**Uncharacterized protein (A0A287SV50) in Hordeum vulgare**

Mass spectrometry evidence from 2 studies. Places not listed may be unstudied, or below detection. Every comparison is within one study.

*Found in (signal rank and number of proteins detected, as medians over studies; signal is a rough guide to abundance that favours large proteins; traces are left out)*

- root — no. 500 of 1900 (1 study)
- shoot — no. 560 of 1800 (1 study)

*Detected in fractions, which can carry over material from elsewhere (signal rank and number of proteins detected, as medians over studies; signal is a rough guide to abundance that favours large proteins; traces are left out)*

- root tip, chromosomes — no. 17 of 3400 (1 study)
- root tip, chromosome-depleted fraction — no. 64 of 4200 (1 study)